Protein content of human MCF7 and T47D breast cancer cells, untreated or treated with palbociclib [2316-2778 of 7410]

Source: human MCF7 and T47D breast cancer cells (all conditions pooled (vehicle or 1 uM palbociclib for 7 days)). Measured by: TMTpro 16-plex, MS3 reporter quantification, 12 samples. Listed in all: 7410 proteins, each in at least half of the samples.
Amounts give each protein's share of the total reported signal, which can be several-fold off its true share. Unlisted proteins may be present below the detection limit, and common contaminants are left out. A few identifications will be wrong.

NDUFA12  0.012%
MRPL50  0.012%
TMX3  0.012%
FKBP8  0.012%
ABR  0.012%
POGZ  0.012%
THYN1  0.012%
TIMM50  0.012%
ATP6AP1  0.012%
HECTD4  0.012%
NUTF2  0.012%
STAG1  0.012%
WRNIP1  0.012%
AIMP2  0.012%
COX6B1  0.012%
FAM114A1  0.012%
SRGAP2  0.012%
CNPY2  0.012%
ANKS1A  0.012%
CPSF3  0.012%
C1QBP  0.012%
METTL13  0.012%
UTP15  0.012%
GABARAPL2  0.012%
RER1  0.012%
GOLM2  0.012%
MRPL46  0.012%
TRAPPC4  0.012%
ELOC  0.012%
PYCR1  0.012%
RABGEF1  0.012%
PLOD2  0.012%
POLE  0.012%
GTF3C2  0.012%
ACSF2  0.012%
DNAJB12  0.012%
NHP2  0.012%
SDHB  0.012%
GTF3C3  0.012%
ATP6V1F  0.012%
RPL13  0.012%
GOLIM4  0.012%
SKIC8  0.012%
TTC1  0.012%
EIF4A2  0.012%
PTK7  0.012%
CRYL1  0.012%
WASF2  0.012%
CISD2  0.012%
RNF214  0.012%
IFIT3  0.012%
EIF2D  0.012%
GNL1  0.012%
CCND1  0.012%
ARMC8  0.012%
RNF123  0.012%
RAD23A  0.012%
SETDB1  0.012%
RASAL1  0.012%
ASPSCR1  0.012%
GSK3B  0.012%
CLIC4  0.012%
DMAP1  0.012%
VPS33A  0.012%
DUT  0.012%
PLEKHF2  0.012%
ISG15  0.012%
SARNP  0.012%
RUFY2  0.012%
RNF114  0.012%
RALB  0.012%
P4HA2  0.012%
ITGA3  0.012%
TRAF2  0.012%
SNX3  0.012%
NR2F2  0.012%
CDK12  0.012%
PPP2R2A  0.012%
ABHD12  0.012%
RBM19  0.012%
SLC27A3  0.012%
MANBA  0.012%
ABHD16A  0.012%
OCLN  0.012%
NUDT12  0.012%
AFDN  0.012%
PUDP  0.012%
INTS4  0.012%
DDX56  0.012%
JAK1  0.012%
KDELR1  0.012%
CHMP7  0.012%
GRWD1  0.012%
SRPK2  0.012%
STX4  0.012%
ATP2B1  0.012%
LRATD2  0.012%
NLE1  0.012%
VPS36  0.012%
ARMC1  0.012%
CLASP2  0.012%
EDC3  0.012%
LZTFL1  0.011%
TMED3  0.011%
CBX1  0.011%
KIF13B  0.011%
APP  0.011%
PPIL3  0.011%
ATP2C1  0.011%
ZFYVE16  0.011%
MAPK1  0.011%
FLAD1  0.011%
NHSL3  0.011%
DTNA  0.011%
PML  0.011%
RPS6KA4  0.011%
EP400  0.011%
HSF1  0.011%
BRIX1  0.011%
MRPL28  0.011%
TIMM10  0.011%
DUS2  0.011%
PPP1R8  0.011%
KYAT3  0.011%
NCAPG  0.011%
PLPBP  0.011%
BTF3L4  0.011%
NDUFAF2  0.011%
TEX264  0.011%
RAP2B  0.011%
CHMP1A  0.011%
RACGAP1  0.011%
NELFCD  0.011%
TDRKH  0.011%
PPP4R1  0.011%
RTN3  0.011%
POLD1  0.011%
ISYNA1  0.011%
TRAM1  0.011%
VPS16  0.011%
PTGR2  0.011%
GNPDA1  0.011%
UBE2V2  0.011%
CYP20A1  0.011%
PARG  0.011%
PSMB7  0.011%
TBCC  0.011%
PELO  0.011%
XRCC1  0.011%
VPS13A  0.011%
HELZ  0.011%
SAMD9  0.011%
NOL7  0.011%
MRPS7  0.011%
SLC27A2  0.011%
APIP  0.011%
PGRMC2  0.011%
FANCD2  0.011%
FAH  0.011%
SNCG  0.011%
PACSIN1  0.011%
PLRG1  0.011%
RBBP5  0.011%
KIFC1  0.011%
GSE1  0.011%
DGKA  0.011%
PUM1  0.011%
MMAB  0.011%
SNTB2  0.011%
STAT2  0.011%
NDUFA8  0.011%
WARS2  0.011%
GALNT3  0.011%
SMG1  0.011%
SYTL1  0.011%
NDUFA5  0.011%
ATP5PF  0.011%
TRMT1L  0.011%
PAWR  0.011%
RAB8A  0.011%
NLRP2  0.011%
FARP1  0.011%
ZC3H11A  0.011%
UBXN4  0.011%
TP53I3  0.011%
SEPTIN5  0.011%
GGCX  0.011%
SCYL1  0.011%
DNAJB6  0.011%
DCAF8  0.011%
H2AZ2  0.011%
KIF3A  0.011%
ABHD10  0.011%
UBE2Q1  0.011%
COX6C  0.011%
PPWD1  0.011%
WASL  0.011%
ANKRD28  0.011%
NACA  0.011%
SYPL1  0.011%
CEP131  0.011%
GMFB  0.011%
CLNS1A  0.011%
SUGP1  0.011%
MED16  0.011%
ARL8B  0.011%
MARK3  0.011%
TCEAL3  0.011%
DNAJA3  0.011%
BRAP  0.011%
DENR  0.011%
DHFR  0.011%
RAB22A  0.011%
CCDC186  0.011%
MRPL20  0.011%
ZC2HC1A  0.011%
RAB6A  0.011%
RRP8  0.011%
PAXX  0.011%
BCAR1  0.011%
TBC1D10A  0.011%
URB1  0.011%
ARHGAP5  0.011%
DLGAP5  0.011%
TUBB4B  0.011%
CLU  0.011%
DBT  0.011%
LCMT1  0.011%
SNRPC  0.011%
MBOAT7  0.011%
SPG21  0.011%
REPS1  0.011%
RHOG  0.011%
ACSF3  0.011%
FDFT1  0.011%
PEX14  0.011%
SREK1  0.011%
MORF4L1  0.011%
DHX16  0.011%
CPSF2  0.011%
TNPO2  0.011%
ZNF800  0.011%
CWC22  0.011%
RARS2  0.011%
FYTTD1  0.011%
ORC3  0.011%
TRAFD1  0.011%
TMX2  0.011%
BLMH  0.011%
NT5C  0.011%
CELF1  0.011%
SMARCB1  0.011%
ERBB2  0.011%
SCARB1  0.011%
SNRPA  0.011%
BCS1L  0.011%
PRPF38B  0.011%
NUP37  0.011%
GGA3  0.011%
TMED4  0.011%
NOA1  0.011%
GIPC1  0.011%
FAM120B  0.011%
MRPL38  0.011%
SLMAP  0.011%
WDR46  0.011%
PREPL  0.011%
RPIA  0.011%
SLC12A7  0.011%
MCU  0.011%
DDX55  0.011%
PDHX  0.011%
CUX1  0.011%
IREB2  0.011%
PIK3R4  0.011%
LARS2  0.011%
OAS1  0.01%
DERA  0.01%
TOM1  0.01%
RPF2  0.01%
ERAL1  0.01%
THOC3  0.01%
PFN2  0.01%
CNOT2  0.01%
AKAP8  0.01%
CMC2  0.01%
NBAS  0.01%
UBR2  0.01%
PIN1  0.01%
STAM2  0.01%
USP13  0.01%
PPP4R2  0.01%
MRPL16  0.01%
CORO1A  0.01%
NOL3  0.01%
BRD4  0.01%
NAA35  0.01%
RETSAT  0.01%
PYCR2  0.01%
STAM  0.01%
PCF11  0.01%
BNIP1  0.01%
TM7SF2  0.01%
STK4  0.01%
TRAPPC11  0.01%
MARK2  0.01%
UBE2K  0.01%
NDUFA7  0.01%
ADAM9  0.01%
NEBL  0.01%
CD44  0.01%
MAN1A1  0.01%
STAMBP  0.01%
NMRAL1  0.01%
GMPR2  0.01%
VAMP8  0.01%
NELFE  0.01%
PPP2R5A  0.01%
FIS1  0.01%
MMTAG2  0.01%
TRAPPC9  0.01%
MPI  0.01%
APPL1  0.01%
RELA  0.01%
PHLDB1  0.01%
SRBD1  0.01%
SPR  0.01%
DHCR7  0.01%
BRK1  0.01%
TELO2  0.01%
CHID1  0.01%
KIF3B  0.01%
RHEB  0.01%
ITPK1  0.01%
ERI3  0.01%
S100P  0.01%
PSMB1  0.01%
MB  0.01%
WDR44  0.01%
ARHGEF16  0.01%
PARP4  0.01%
MRI1  0.01%
PPIE  0.01%
CEP170B  0.01%
TJP3  0.01%
FIBP  0.01%
PSMG1  0.01%
EPM2AIP1  0.01%
PPT1  0.01%
METAP1  0.01%
PDCL3  0.01%
SHROOM2  0.01%
PXDN  0.01%
ACADSB  0.01%
THEM6  0.01%
MAN1A2  0.01%
CHCHD5  0.01%
LAMC1  0.01%
B2M  0.01%
PRIM2  0.01%
SMARCD2  0.01%
PRPSAP1  0.01%
SERINC1  0.01%
ASAP2  0.01%
HMGCL  0.01%
POLE3  0.01%
COASY  0.01%
ARHGEF2  0.01%
PRCC  0.01%
AP1M1  0.01%
TSPYL1  0.01%
MRPL15  0.01%
TIMM8B  0.01%
MFAP1  0.0099%
NCBP2  0.0099%
MRPL22  0.0099%
MFN1  0.0099%
EIF1  0.0099%
CDKN1B  0.0099%
MIDEAS  0.0099%
MED1  0.0099%
HELLS  0.0099%
RAI1  0.0099%
HYPK  0.0099%
RPL22L1  0.0099%
ARL6IP4  0.0099%
RPS15  0.0099%
UTP4  0.0099%
PCCB  0.0099%
VANGL1  0.0099%
SF3B4  0.0098%
DFFA  0.0098%
SLC25A11  0.0098%
SYK  0.0098%
GALK2  0.0098%
PDPR  0.0098%
COQ9  0.0098%
TMA7  0.0098%
MTMR12  0.0098%
TRA2B  0.0098%
TRAPPC10  0.0097%
PURA  0.0097%
GBP2  0.0097%
TRIP4  0.0097%
CZIB  0.0097%
CASC3  0.0097%
CSTF1  0.0097%
DCAF7  0.0097%
MRPS23  0.0097%
QNG1  0.0097%
ADI1  0.0097%
MCM3AP  0.0097%
HERC2  0.0097%
TGM2  0.0097%
IGBP1  0.0097%
GNB2  0.0097%
SSR4  0.0097%
GPATCH8  0.0097%
SRPK1  0.0097%
MRPL45  0.0097%
IRS1  0.0096%
SELENOH  0.0096%
DLG5  0.0096%
CYB5A  0.0096%
DPM1  0.0096%
SURF4  0.0096%
PALM  0.0096%
CLPP  0.0096%
DDX51  0.0096%
LXN  0.0096%
PBXIP1  0.0096%
TOM1L1  0.0096%
TIMM13  0.0096%
ATP6V1B1  0.0096%
MTCL2  0.0096%
NCOA3  0.0096%
MAPK3  0.0096%
ARF4  0.0096%
LRRFIP2  0.0096%
TOR3A  0.0095%
EXOSC7  0.0095%
TRIP10  0.0095%
CASP8  0.0095%
MGAT1  0.0095%
CHD3  0.0095%
DDX31  0.0095%
ARPP19  0.0095%
PSMB3  0.0095%
KPNA6  0.0095%
COL12A1  0.0095%
CFAP298  0.0095%
ANKLE2  0.0095%
IRF2BP2  0.0095%
VPS4B  0.0095%
SMARCE1  0.0095%
STRN3  0.0095%
PRKACA  0.0094%
SYVN1  0.0094%
CHAF1B  0.0094%
GMPPA  0.0094%
PI4K2A  0.0094%
CCDC12  0.0094%
USP24  0.0094%